# BT_2123 Glycerol-3-phosphate dehydrogenase in Bacteroides thetaiotaomicron

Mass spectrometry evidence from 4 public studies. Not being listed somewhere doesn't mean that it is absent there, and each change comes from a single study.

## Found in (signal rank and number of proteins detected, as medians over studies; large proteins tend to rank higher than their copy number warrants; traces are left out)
- cultured cells (Bacteroides thetaiotaomicron with Agathobacter rectalis)  no. 970 of 2000 (1 study)
- cultured cells  no. 1000 of 2000 (3 studies, 920 to 1100)

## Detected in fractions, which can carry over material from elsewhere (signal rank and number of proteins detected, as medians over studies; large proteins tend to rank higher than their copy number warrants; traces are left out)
- cultured cells, membranes  no. 950 of 3200 (1 study)